Title: Mus musculus Ptprf (Receptor-type tyrosine-protein phosphatase F)

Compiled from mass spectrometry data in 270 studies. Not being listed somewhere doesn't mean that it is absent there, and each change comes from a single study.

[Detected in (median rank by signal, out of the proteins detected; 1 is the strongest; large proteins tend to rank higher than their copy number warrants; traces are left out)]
  fetal liver HSPCs: no. 470 of 3800 (1 study)
  amniotic fluid: no. 180 of 530 (1 study)
  primary neurons: no. 890 of 9200 (1 study)
  bronchoalveolar lavage fluid: no. 510 of 1900 (2 studies, 460 to 560)
  embryo head: no. 1200 of 7400 (1 study)
  neocortex: no. 990 of 5100 (1 study)
  mini-oocytes: no. 1200 of 6000 (1 study)
  ascites: no. 580 of 1500 (2 studies, 530 to 640)
  cerebrospinal fluid: no. 680 of 1900 (4 studies, 440 to 780)
  lung fibroblasts: no. 1400 of 7100 (1 study)
  small intestine: no. 1300 of 6000 (2 studies, 390 to 2200)
  MIN6 cells: no. 1600 of 8300 (1 study)
  blood plasma: no. 720 of 1400 (3 studies, 570 to 920)
  sciatic nerve: no. 1600 of 6400 (5 studies, 1500 to 3100)
  saliva: no. 1000 of 2700 (1 study)
  head: no. 1600 of 5800 (1 study)
  pancreatic islets: no. 2000 of 8400 (3 studies, 1100 to 3000)
  cortical thymic epithelial cells: no. 1300 of 2900 (1 study)
  colon epithelium (Mus musculus with Citrobacter rodentium): no. 1900 of 6300 (1 study)
  neural stem cells: no. 2000 of 6200 (2 studies, 1600 to 2400)
  blood myeloid cells: no. 2000 of 6000 (1 study)
  retinal progenitor cells: no. 1800 of 4700 (1 study)
  thalamus: no. 2400 of 8800 (1 study)
  paw skin: no. 2200 of 6900 (2 studies, 1400 to 2900)
  somites: no. 2200 of 7500 (1 study)
  anterior presomitic mesoderm: no. 2300 of 7500 (1 study)
  neuroblastoma tumor: no. 2400 of 8200 (2 studies, 2000 to 2800)
  posterior presomitic mesoderm: no. 2300 of 7400 (1 study)
  glomerulus: no. 2100 of 6200 (2 studies, 1700 to 2600)
  embryonic cerebral cortex: no. 2100 of 6200 (2 studies, 2100 to 2200)
  thymus: no. 2500 of 7800 (3 studies, 1300 to 3600)
  cortical neurons (Mus musculus with West Nile virus): no. 2000 of 4800 (1 study)
  GT1-7 cells: no. 1700 of 3700 (1 study)
  jejunum: no. 2500 of 7600 (2 studies, 1400 to 3600)
  embryo: no. 2200 of 5700 (1 study)
  kidney: no. 2200 of 5800 (20 studies, middle half 1500 to 2500)
  cortical neurons: no. 2200 of 5500 (6 studies, 1300 to 3100)
  hippocampal neurons: no. 2600 of 7300 (2 studies, 2300 to 3000)
  dorsal root ganglion: no. 2700 of 7900 (3 studies, 2100 to 5000)
  colon: no. 2800 of 8200 (4 studies, 1900 to 5700)
  frontal cortex: no. 2300 of 5400 (2 studies, 2200 to 2400)
  nucleus pulposus: no. 2000 of 4300 (1 study)
  Th17 cells: no. 2500 of 6000 (1 study)
  ileum: no. 2500 of 6100 (1 study)
  lung: no. 2600 of 6300 (13 studies, middle half 2500 to 3200)
  mIMCD3 cells: no. 2500 of 5400 (1 study)
  full-grown oocytes: no. 2100 of 3800 (2 studies, 1900 to 2300)
  striatum: no. 2600 of 6100 (6 studies, 1700 to 3600)
  intestine: no. 2900 of 7600 (3 studies, 1600 to 4800)
  colon epithelial cells: no. 2800 of 6800 (3 studies, 1400 to 2900)
  prefrontal cortex: no. 2700 of 6200 (3 studies, 1500 to 4100)
  Hepa 1-6 cells: no. 3000 of 7800 (1 study)
  proximal colon: no. 2700 of 5900 (1 study)
  distal colon: no. 2700 of 6000 (1 study)
  large intestine: no. 3000 of 7300 (1 study)
  spermatocytes: no. 3000 of 7000 (1 study)
  gastruloids: no. 2600 of 5000 (1 study)
  T cells: no. 2800 of 6100 (1 study)
  hippocampus: no. 2800 of 5700 (18 studies, middle half 2000 to 3300)
  liver: no. 2700 of 5600 (46 studies, middle half 2300 to 3400)
  embryonic stem cells: no. 2900 of 5900 (12 studies, middle half 2400 to 3300)
  cortical cultures: no. 2400 of 4200 (1 study)
  retina: no. 3100 of 6700 (4 studies, 2800 to 5200)
  MH22a cells: no. 3000 of 6300 (1 study)
  nucleus accumbens: no. 2800 of 5400 (1 study)
  cerebral cortex: no. 3200 of 6700 (6 studies, 1200 to 4500)
  NIH-3T3 cells: no. 3200 of 6800 (1 study)
  CGR8 cells: no. 3000 of 6000 (1 study)
  heart: no. 3100 of 6000 (3 studies, 890 to 4600)
  brain: no. 3100 of 6100 (21 studies, middle half 2800 to 3500)
  dentate gyrus: no. 2800 of 4700 (1 study)
  testis: no. 3700 of 8600 (3 studies, 390 to 4400)
  kidney tubules: no. 3300 of 6600 (1 study)
  intestinal epithelial cells: no. 3500 of 7300 (1 study)
  colon (Mus musculus with Citrobacter rodentium): no. 2800 of 4700 (1 study)
  blastocyst: no. 2700 of 4400 (3 studies, 2100 to 3300)
  sperm: no. 2700 of 4200 (1 study)
  cortex: no. 3400 of 6700 (1 study)
  stomach: no. 3700 of 7700 (3 studies, 2900 to 4300)
  hypothalamus: no. 3600 of 6700 (2 studies, 2900 to 4300)
  gonadal adipose tissue: no. 3600 of 6400 (1 study)
  small intestine epithelium: no. 3200 of 4900 (1 study)
  pancreatic cancer cells: no. 4000 of 7100 (1 study)
  pancreatic epithelial cells: no. 3500 of 5400 (1 study)
  spermatogonia: no. 4100 of 7300 (1 study)
  ovary: no. 4400 of 7900 (1 study)
  visceral adipose tissue: no. 4100 of 6300 (2 studies, 2500 to 5700)
  neural retina: no. 4200 of 6200 (2 studies, 3600 to 4700)
  thoracic aorta: no. 4700 of 7900 (1 study)
  pluripotent stem cells: no. 4500 of 7000 (1 study)
  pancreas: no. 4800 of 7900 (1 study)
  embryonic fibroblasts: no. 4900 of 8200 (5 studies, 4100 to 6000)
  skeletal muscle: no. 4700 of 7500 (2 studies, 4400 to 5000)
  kidney glomerulus: no. 5400 of 8800 (1 study)
  lymph node T cells: no. 4900 of 7000 (1 study)
  hepatocytes: no. 5200 of 7700 (2 studies, 5000 to 5400)

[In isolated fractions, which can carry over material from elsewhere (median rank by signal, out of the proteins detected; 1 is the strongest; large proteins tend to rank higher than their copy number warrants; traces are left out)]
  prostate organoids, culture medium: no. 40 of 310 (1 study)
  pancreatic cancer cells, cell surface: no. 66 of 590 (1 study)
  8661 pancreatic cancer cells, culture medium: no. 210 of 2600 (1 study)
  TKE2 cells, extracellular vesicles: no. 160 of 1200 (1 study)
  embryonic stem cells, cell surface: no. 160 of 1000 (1 study)
  GT1-7 cells, mitochondria: no. 350 of 3400 (1 study)
  B16-F10 cells, extracellular vesicles: no. 280 of 1300 (1 study)
  neocortex, polysomes: no. 350 of 2000 (1 study)
  neocortex, 80S ribosomes: no. 400 of 2200 (1 study)
  primary hepatocytes, culture medium: no. 470 of 2900 (1 study)
  GT1-7 cells, light organelle pellet: no. 530 of 3500 (1 study)
  striatum synaptosomes, synaptosomes: no. 460 of 2500 (1 study)
  reprogrammed hepatocytes, culture medium: no. 410 of 1700 (1 study)
  cortical cultures, culture medium: no. 500 of 2500 (1 study)
  brain, membranes: no. 750 of 4300 (2 studies)
  cortical cultures, culture medium (Mus musculus with Human alphaherpesvirus 1): no. 580 of 2600 (1 study)
  cerebral cortex, synaptoneurosomes: no. 1300 of 8600 (1 study)
  pancreas, soluble fraction: no. 1100 of 4000 (1 study)
  liver, cytoplasm: no. 1800 of 6600 (1 study)

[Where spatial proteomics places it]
  plasma membrane: cortical neurons, E14TG2a cells

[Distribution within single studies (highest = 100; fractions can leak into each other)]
  thymus 100, kidney 21, lung 16, spleen 15
  liver 100, kidney 100, small intestine 65, lung 64, down to heart 12
  sciatic nerve 100, paw skin 96, dorsal root ganglion 61, dorsal spinal cord 36
  striatum 100, tectum 98, olfactory bulb 96, septum 86, down to cerebellum 47
  fractions of 4T1 cells: motile vesicles 100, small extracellular vesicles 98, 2800 g pellet 50, blebbisomes 36, down to large extracellular vesicles 35

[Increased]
  day 3 vs day 0 of reprogramming, wild-type [mouse embryonic fibroblasts and early iPSC colonies during reprogramming with Yamanaka factors]: 2x (n=3)
  day 3 vs day 0 of reprogramming, CYLD-deficient [mouse embryonic fibroblasts and early iPSC colonies during reprogramming with Yamanaka factors]: 1.5x (n=3)
  48 h of epiblast-like cell induction vs untreated [mouse embryonic stem cells (E14TG2a) differentiated towards epiblast-like cells]: 3.9x (n=4)
  72 h of epiblast-like cell induction vs untreated [mouse embryonic stem cells (E14TG2a) differentiated towards epiblast-like cells]: 9.2x (n=4)
  2iL to serum/LIF for 7 days vs 2iL [mouse E14Tg2a embryonic stem cells]: 1.9x (n=3)
  mTOR inhibitor (24 h) vs untreated [mouse E14 embryonic stem cells]: 3.4x (n=3)
  mTOR inhibitor (48 h) vs untreated [mouse E14 embryonic stem cells]: 3.6x (n=3)
  NPLC0393 vs no NPLC0393, both with CCl4 [liver of male C57BL/6 mice]: 1.5x (n=3)
  p62 T352A knock-in vs p62 wild type, both with hepatocyte Atg7 knockout [cytoplasmic fraction of livers from 3-month-old C57BL/6 mice]: 4.2x
  osmotic stress (sucrose 450 mosm/L, 24 h) vs control medium, both mock transfected [mouse embryonic fibroblast (MEF) cells]: 2.5x (n=5)
  lean-mouse adipocyte EVs (ultracentrifugation) vs vehicle [SILAC heavy-labelled mouse MIN6 insulinoma cells]: 1.7x (n=4)
  4F mini-oocytes (day 21) vs in vivo fully grown oocytes [oocyte-like cells (mini-oocytes) induced in culture from mouse embryonic stem cells vs fully grown oocytes collected from ovaries of mice]: 2.6x (n=3)
  postnatal day 10 vs day 5 [oocytes isolated from mouse ovaries]: 1.6x (n=6)
  glutamatergic neuron-specific Fbxo7 knockout vs wild type [synaptic membrane fraction from striatum of mice]: 1.7x (n=3)

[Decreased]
  50 uM H2O2 for 6 h vs untreated [mouse 661W photoreceptor-derived cells]: 1.3x (n=3)
  50 uM H2O2 for 12 h vs untreated [mouse 661W photoreceptor-derived cells]: 1.5x (n=3)
  trametinib plus nintedanib (3 days) vs untreated [secreted proteins in concentrated culture supernatant of mouse 9091 pancreatic cancer cells]: quantified only in 9091 control (n=3)
  day 17 vs day 11 [amniotic fluid of mouse fetuses]: 4x (n=3)
  Compound 27 Elovl1 inhibitor (5 days) vs vehicle [cytoplasmic fraction of bone marrow cells from INR leukemic mice co-cultured with bone marrow endothelial cells]: 2.2x (n=3)
  200 nM halofuginone (5 h) vs untreated, in eIF2α A/A cells [mouse embryonic fibroblasts with non-phosphorylatable eIF2α (S51A, A/A)]: 1.4x (n=2)
  2iL to serum/LIF for 1 day vs 2iL [mouse E14Tg2a embryonic stem cells]: quantified only in 2iL ground state (n=3)
  sepsis-associated acute kidney injury vs sepsis without kidney injury, both 24 h after LPS [kidney of adult male C57BL/6 mice]: 1.5x (n=6)
  ischemia-reperfusion injury vs sham, both on control diet [kidney of male mice]: 1.6x (n=3)
  DEN-induced tumor vs saline-treated liver [mitochondria isolated from liver of adult C3H/HeJ mice]: 3.3x (n=8)
  DEN-induced tumor vs nontumor tissue of DEN-treated mice [mitochondria isolated from liver of adult C3H/HeJ mice]: 2.4x (n=9)
  hepatocyte-specific HyD-LIR-Venus expression (Alb-Cre) vs HyD-LIR flox/flox control without Cre [livers of 5-week-old HyD-LIR flox/flox mice]: 2.6x
  CDAHFD vs regular chow [liver of mice]: 1.7x (n=6)
  CCl4 vs olive oil control [liver of male C57BL/6 mice]: 1.5x (n=3)
  IMT vs vehicle, both on a chow diet [liver tissue of adult male C57BL/6N mice on a chow diet]: 1.5x (n=3)
  IMT vs vehicle, both on a high-fat diet [liver tissue of adult male C57BL/6N mice on a high-fat diet]: 1.6x (n=3)
  liver-specific Lonp1 knockout vs wild type [liver of mice]: 2.5x (n=3)
  hepatocyte-specific Atg7 knockout vs control [cytoplasmic fraction of livers from 3-month-old C57BL/6 mice]: 3.7x
  partial hepatectomy vs control [liver of mice]: 1.5x (n=7)
  high-fat diet vs normal chow diet [liver of mice]: 1.6x (n=8)
  MARCH1 overexpression vs control vector [cell-surface proteins captured from mouse M1 myeloid leukemia cells]: quantified only in control (n=5)
  postnatal day 15 vs day 10 [oocytes isolated from mouse ovaries]: 1.8x (n=6)
  BB94 vs DMSO [conditioned medium of cultured pancreatic cancer cells derived from KPCP mouse tumors]: 3.8x (n=3)
  beta-cell Vps41 knockout vs floxed control [pancreatic islets of female mice]: 2.5x (n=3)
  round spermatids vs late diplotene spermatocytes [sorted male germ cells from mouse testis]: 2x (n=3)
  imiquimod with vehicle gel vs vehicle gel only [back skin of adult mice]: 1.5x (n=6)
  zygotene vs leptotene spermatocytes [sorted male germ cells from mouse testis]: 2.3x (n=3)
  4 weeks vs 1 week of age [spleen of C57BL/6J mice]: 1.6x (n=10)

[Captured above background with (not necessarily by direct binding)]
  BACE1-BirA (24 h biotin) vs sham-transfected control (48 h biotin) [streptavidin pull-downs from mouse HT-22 hippocampal cells]: quantified only in BACE1-BirA 24 h (n=3)
  GFP-liprin-α1 pull-down vs GFP alone, basal glucose [anti-GFP pull-downs from mouse MIN6 cells expressing GFP-liprin-α1 vs anti-GFP pull-downs from mouse MIN6 cells expressing GFP]: quantified only in Liprin basal (n=3)

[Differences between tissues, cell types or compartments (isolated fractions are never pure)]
  MoVes vs large EVs [extracellular vesicles from mouse 4T1 breast cancer cells]: 2.5x higher (n=3)
  brain capillary fraction vs whole brain lysate [Mus musculus]: 2.1x lower (n=4)
  isolated brain endothelial cells vs full brain tissue [Mus musculus]: 2.8x lower (n=4)
  cerebellum vs frontal cortex [Mus musculus]: 1.8x lower (n=8)
  dorsal spinal cord vs dorsal root ganglia [Mus musculus]: 1.6x lower (n=6)
  kidney vs brain [Mus musculus]: 1.3x higher (n=2)
  thymus vs spleen [Mus musculus]: 5.7x higher (n=3)

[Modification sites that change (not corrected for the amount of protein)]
  S1296 phosphorylation (A2A8L5): human ULK1 re-expression vs vector control, both starved in HBSS [ULK1/ULK2 double knockout mouse embryonic fibroblasts]: 4.1x higher (n=5)
  Y1612 phosphotyrosine (A2A8L5): Fgfr2 lacking exon 18 vs full-length Fgfr2 [mouse NMuMG mammary epithelial cells stably expressing the indicated construct]: 2.7x lower (n=3)